== Rtcb RNA-splicing ligase RtcB homolog in Mus musculus [Q99LF4] (entries 1 to 240 of 480) ==

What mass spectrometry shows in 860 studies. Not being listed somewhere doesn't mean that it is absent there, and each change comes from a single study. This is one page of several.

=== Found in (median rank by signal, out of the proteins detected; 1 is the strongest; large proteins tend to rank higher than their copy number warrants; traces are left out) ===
- B16 cells	#210 of 5600 (1 study)
- spermatocytes	#240 of 7000 (1 study)
- spermatogonia	#220 of 5900 (2 studies, 150 to 290)
- forebrain excitatory neurons	#200 of 4700 (1 study)
- B16-F10 cells	#260 of 7400 (1 study)
- embryo head	#260 of 7400 (1 study)
- neocortex	#260 of 5100 (1 study)
- E0771 cells	#290 of 6000 (1 study)
- LLC cells	#300 of 5500 (1 study)
- podocytes	#300 of 5500 (2 studies, 290 to 320)
- head	#320 of 5800 (1 study)
- round spermatids	#330 of 6100 (2 studies, 260 to 400)
- NSC-34 cells	#340 of 6300 (1 study)
- somites	#380 of 7500 (1 study)
- ML-1 cells	#370 of 7000 (1 study)
- retinal progenitor cells	#310 of 4700 (1 study)
- blood progenitor cells	#410 of 8300 (1 study)
- anterior presomitic mesoderm	#400 of 7500 (1 study)
- neural retina	#360 of 6200 (2 studies, 320 to 400)
- cortical neurons (Mus musculus with West Nile virus)	#320 of 4800 (1 study)
- sublingual gland	#290 of 3900 (1 study)
- posterior presomitic mesoderm	#400 of 7400 (1 study)
- fibroblasts	#410 of 6400 (2 studies, 280 to 540)
- activated B cells	#460 of 7800 (2 studies, 410 to 510)
- glomeruli	#520 of 9700 (1 study)
- preCFU-E bone marrow progenitors	#350 of 4400 (1 study)
- colon epithelium (Mus musculus with Citrobacter rodentium)	#420 of 6300 (1 study)
- spleen T cells	#310 of 3300 (1 study)
- ovary	#450 of 6900 (2 studies, 370 to 530)
- gastruloids	#390 of 5000 (1 study)
- lung fibroblasts	#460 of 7100 (1 study)
- CLU177 cells	#350 of 4100 (1 study)
- preMegE bone marrow progenitors	#360 of 4200 (1 study)
- cone photoreceptors	#190 of 1100 (1 study)
- B cells	#440 of 6000 (3 studies, 360 to 1000)
- embryo	#420 of 5400 (2 studies, 410 to 430)
- alveolar type 2 cells	#350 of 3700 (1 study)
- cortical thymic epithelial cells	#310 of 2900 (1 study)
- inhibitory forebrain neurons	#360 of 3800 (1 study)
- cytotoxic T cells	#480 of 6600 (5 studies, 440 to 700)
- spinal cord stem cell cultures	#420 of 4900 (1 study)
- LM3 cells	#460 of 5800 (1 study)
- CD8+ T cells	#500 of 6500 (15 studies, middle half 430 to 660)
- neural stem cells	#370 of 3600 (4 studies, 290 to 490)
- spleen B cells	#480 of 5900 (2 studies, 460 to 500)
- activated splenocytes	#450 of 5000 (1 study)
- thalamus	#600 of 8800 (1 study)
- dorsal root ganglion	#580 of 7900 (3 studies, 460 to 600)
- embryonic stem cells	#460 of 4900 (26 studies, middle half 390 to 750)
- NCU10K cells	#400 of 3600 (1 study)
- natural killer cells	#450 of 4600 (2 studies, 410 to 490)
- mIMCD-3 cells	#480 of 5100 (2 studies, 420 to 540)
- pre-B cells	#370 of 3000 (2 studies, 300 to 440)
- hepatoma cells	#630 of 8600 (1 study)
- diaphragm	#530 of 6100 (1 study)
- lymph node T cells	#570 of 7000 (1 study)
- immortalized macrophages	#400 of 3400 (2 studies, 360 to 440)
- CD4+ T cells	#530 of 6100 (9 studies, middle half 500 to 640)
- retina	#380 of 3000 (16 studies, middle half 280 to 560)
- IMG microglial cells	#610 of 7700 (2 studies, 430 to 800)
- MPC3 cells	#350 of 2500 (1 study)
- lung tumor	#490 of 5000 (2 studies, 320 to 660)
- skin fibroblasts	#510 of 5400 (1 study)
- dentate gyrus granule cell layer	#430 of 3700 (1 study)
- MIN6 cells	#530 of 5600 (2 studies, 280 to 790)
- pluripotent stem cells	#590 of 7000 (1 study)
- peritoneal exudate cells	#490 of 4700 (1 study)
- kidney medullary cells	#460 of 4200 (1 study)
- reprogrammed hepatocytes	#440 of 3800 (1 study)
- embryonic cerebral cortex	#560 of 6200 (2 studies, 540 to 580)
- Th17 cells	#490 of 4600 (2 studies, 390 to 580)
- neural progenitor cells	#350 of 2400 (3 studies, 330 to 890)
- submandibular gland	#450 of 3900 (1 study)
- lineage-negative bone marrow cells	#460 of 4000 (1 study)
- cortical astrocytes	#450 of 3900 (2 studies, 420 to 480)
- NIH-3T3 cells	#470 of 4300 (9 studies, middle half 450 to 540)
- BV-2 cells	#570 of 6000 (5 studies, 500 to 820)
- Ba/F3 cells	#510 of 4900 (3 studies, 260 to 580)
- KPK cells	#440 of 3700 (1 study)
- MII oocytes	#530 of 5200 (3 studies, 490 to 710)
- RAW264.7 cells	#520 of 5100 (4 studies, 480 to 680)
- N9 microglia	#590 of 6300 (1 study)
- MH22a cells	#590 of 6300 (1 study)
- testis	#540 of 5200 (9 studies, middle half 450 to 580)
- mesangial cells	#440 of 3500 (1 study)
- olfactory bulb	#450 of 3600 (3 studies, 440 to 580)
- late 2-cell embryo	#540 of 5200 (2 studies, 450 to 640)
- frontal cortex	#560 of 5400 (2 studies, 440 to 670)
- small cell lung cancer cells	#580 of 5700 (1 study)
- rod photoreceptors	#250 of 1100 (1 study)
- hematopoietic progenitor cells	#620 of 6600 (1 study)
- bone marrow pro/pre-B cells	#500 of 4200 (1 study)
- KP-1 cells	#470 of 3600 (1 study)
- cultured microglia	#650 of 7000 (1 study)
- TtT/GF cells	#350 of 2000 (1 study)
- thymus	#690 of 7800 (3 studies, 540 to 880)
- cardiac endothelial cells	#360 of 2100 (1 study)
- iKras PDAC cells	#560 of 5100 (1 study)
- cortical cultures (Mus musculus with Human alphaherpesvirus 1)	#510 of 4100 (1 study)
- pancreas	#660 of 7000 (3 studies, 340 to 790)
- Hoxb8 progenitor cells	#550 of 4800 (1 study)
- pericytes	#570 of 5000 (1 study)
- AML cells	#600 of 5600 (1 study)
- neuroblastoma tumor	#730 of 8200 (2 studies, 590 to 870)
- late 1-cell embryo	#590 of 5200 (2 studies, 480 to 700)
- BMA3.1A7 cells	#610 of 5500 (1 study)
- embryonic fibroblasts	#570 of 4800 (26 studies, middle half 430 to 730)
- right atrium	#610 of 5500 (2 studies, 560 to 660)
- pancreatic cancer organoids	#590 of 5100 (1 study)
- sciatic nerve	#610 of 5500 (6 studies, 580 to 1400)
- marginal zone B cells	#580 of 4900 (1 study)
- splenic marginal zone B cells	#580 of 4900 (1 study)
- lens	#460 of 3100 (2 studies, 390 to 530)
- left atrium	#610 of 5300 (2 studies, 580 to 630)
- T cells	#590 of 5100 (4 studies, 500 to 730)
- Neuro-2a cells	#600 of 5200 (4 studies, 380 to 820)
- preosteoclasts	#620 of 5600 (1 study)
- bEnd.3 cells	#610 of 5300 (2 studies, 300 to 930)
- T-cell blasts	#540 of 4100 (1 study)
- lung adenocarcinoma cells	#630 of 5500 (1 study)
- C2C12 cells	#660 of 6100 (2 studies, 570 to 750)
- prefrontal cortex	#640 of 5600 (4 studies, 380 to 830)
- Pfa1 cells	#540 of 4100 (1 study)
- mini-oocytes	#670 of 6000 (1 study)
- forepaw	#510 of 3500 (1 study)
- muscle	#510 of 3500 (3 studies, 450 to 1300)
- primary myoblasts	#620 of 5000 (2 studies, 610 to 630)
- jejunum	#640 of 5400 (3 studies, 550 to 3200)
- oocytes	#400 of 2000 (7 studies, 320 to 1200)
- CGR8 cells	#680 of 6000 (1 study)
- J774A.1 cells	#680 of 5900 (1 study)
- RAW264.7 cells (Mus musculus with Streptococcus suis)	#470 of 2800 (1 study)
- large intestine	#770 of 7300 (1 study)
- Paneth cells	#610 of 4600 (1 study)
- MEF cells	#650 of 5100 (1 study)
- peritoneal mast cells	#620 of 4700 (1 study)
- tenocytes	#710 of 6200 (1 study)
- blastocyst	#590 of 4300 (4 studies, 380 to 750)
- germinal vesicle oocytes	#560 of 3800 (2 studies, 420 to 690)
- cancer-associated fibroblasts	#680 of 5500 (1 study)
- hepatocellular carcinoma tumor	#300 of 1100 (1 study)
- activated T cells	#440 of 2300 (1 study)
- Paneth cells (Mus musculus with Salmonella enterica)	#620 of 4600 (1 study)
- proximal colon	#710 of 5900 (1 study)
- ventral tegmental area	#520 of 3200 (1 study)
- leukemia stem cells	#720 of 6100 (2 studies)
- distal colon	#720 of 6000 (1 study)
- muscle stem cells	#710 of 5900 (2 studies)
- cortical cultures	#480 of 2700 (2 studies, 450 to 510)
- pancreatic beta cells	#480 of 2700 (2 studies, 470 to 500)
- Hepa 1-6 cells	#820 of 7800 (1 study)
- cortical neurons	#650 of 4900 (9 studies, middle half 290 to 790)
- colon epithelial cells	#650 of 4700 (5 studies, 420 to 1200)
- muscle satellite cells	#490 of 2700 (1 study)
- hippocampal neurons	#810 of 7300 (2 studies, 610 to 1000)
- muscle-tendon junction	#550 of 3400 (1 study)
- immortalized bone marrow-derived macrophages	#640 of 4400 (5 studies, 490 to 1100)
- liver sinusoidal endothelial cells	#780 of 6500 (1 study)
- osteoclasts	#570 of 3400 (1 study)
- spleen	#800 of 6600 (11 studies, middle half 500 to 960)
- oocytes and preimplantation embryos	#500 of 2600 (1 study)
- spinal cord neural stem cells	#720 of 5400 (1 study)
- pancreatic islets	#750 of 5700 (6 studies, 480 to 1000)
- γδT17 cells	#780 of 6100 (1 study)
- ileum	#780 of 6100 (1 study)
- hippocampal graft (Homo sapiens with Mus musculus)	#880 of 7600 (1 study)
- astrocytes	#830 of 6800 (2 studies, 720 to 940)
- MutuDC cells	#810 of 6400 (1 study)
- calvarial osteoblasts	#710 of 4800 (1 study)
- corpus callosum	#730 of 5100 (2 studies, 540 to 910)
- intestinal organoids	#690 of 4600 (3 studies, 570 to 1400)
- full-grown oocytes	#580 of 3200 (2 studies, 540 to 610)
- cortical GFP-negative cells	#640 of 3900 (2 studies, 590 to 700)
- glomerular endothelial cells	#650 of 4000 (1 study)
- peritoneal macrophages	#850 of 6800 (1 study)
- cortical projection neurons	#390 of 1400 (1 study)
- microglia	#780 of 5600 (10 studies, middle half 520 to 840)
- thoracic aorta	#930 of 7900 (1 study)
- lens fiber cells	#500 of 2300 (1 study)
- intestinal crypts	#640 of 3800 (2 studies, 420 to 860)
- paw skin	#880 of 6900 (2 studies, 810 to 950)
- nucleus pulposus	#690 of 4300 (1 study)
- midbrain	#760 of 5100 (1 study)
- colon	#610 of 3300 (12 studies, middle half 550 to 700)
- cortico-hippocampal neurons	#660 of 3800 (1 study)
- induced regulatory T cells	#660 of 3800 (1 study)
- striatum	#770 of 5100 (9 studies, middle half 710 to 940)
- colon (Mus musculus with Citrobacter rodentium)	#740 of 4700 (1 study)
- naive CD8+ T cells	#740 of 4700 (2 studies, 670 to 810)
- suprachiasmatic nucleus	#420 of 1500 (1 study)
- fetal liver HSPCs	#660 of 3800 (1 study)
- colon crypt stem cells	#440 of 1600 (1 study)
- reticulocytes	#500 of 2000 (1 study)
- bone marrow monocytes	#710 of 4100 (1 study)
- dentate gyrus	#690 of 3800 (2 studies, 510 to 870)
- stomach	#980 of 7700 (3 studies, 840 to 1100)
- colonic mucus	#440 of 1500 (1 study)
- Th2 cells	#950 of 7200 (2 studies, 540 to 1400)
- liver endothelial cells	#720 of 4100 (1 study)
- Hoxb8-derived macrophages	#810 of 5100 (2 studies, 800 to 820)
- small intestine	#880 of 6000 (2 studies, 580 to 1200)
- bone marrow inflammatory monocytes	#920 of 6700 (1 study)
- forebrain	#780 of 4700 (2 studies, 710 to 840)
- AML12 cells	#720 of 4100 (3 studies, 520 to 900)
- spinal cord macrophages	#1000 of 8400 (1 study)
- tail tendon	#560 of 2300 (1 study)
- lymph node fibroblastic reticular cells	#610 of 2800 (1 study)
- LSK hematopoietic stem and progenitor cells	#460 of 1500 (1 study)
- cerebellum	#710 of 3600 (11 studies, middle half 560 to 880)
- brain	#830 of 5000 (45 studies, middle half 640 to 1100)
- cecum	#760 of 4200 (1 study)
- mammary tumor cells	#620 of 2800 (2 studies, 310 to 930)
- lung neutrophils	#750 of 4000 (2 studies, 660 to 840)
- pancreatic cancer cells	#1000 of 7100 (1 study)
- kidney glomerulus	#1100 of 8800 (1 study)
- splenic red pulp macrophages	#960 of 6400 (1 study)
- epididymal white adipose tissue	#830 of 4800 (5 studies, 520 to 1700)
- colon absorptive progenitor cells	#490 of 1600 (1 study)
- intestinal epithelial cells	#1000 of 7300 (1 study)
- cerebral cortex	#810 of 4500 (15 studies, middle half 670 to 900)
- extensor digitorum longus muscle	#710 of 3400 (2 studies, 570 to 840)
- monocytic MDSCs	#530 of 1900 (1 study)
- heart left ventricle	#660 of 2900 (7 studies, 440 to 920)
- hippocampal CA pyramidal cell layer	#760 of 3800 (1 study)
- Hoxb8-FL cells	#640 of 2600 (1 study)
- mixed forebrain culture	#720 of 3300 (1 study)
- pancreatic epithelial cells	#920 of 5400 (1 study)
- dorsal root ganglion macrophages	#540 of 1900 (1 study)
- kidney tubules	#980 of 6100 (2 studies, 960 to 990)
- primary neurons	#1200 of 9200 (1 study)
- right ventricle	#870 of 4800 (4 studies, 680 to 1100)
- gastric epithelial cells	#830 of 4400 (1 study)
- cochlea	#450 of 1300 (1 study)
- peripheral nerve	#690 of 2900 (1 study)
- bone marrow-derived macrophages	#840 of 4300 (12 studies, middle half 700 to 940)
- 3T3-L1 adipocytes	#700 of 3000 (1 study)
- colon enterocytes	#500 of 1500 (1 study)
- bone marrow	#870 of 4400 (4 studies, 820 to 1200)
- hepatocytes	#820 of 3900 (5 studies, 430 to 2300)
- liver	#900 of 4600 (92 studies, middle half 670 to 1100)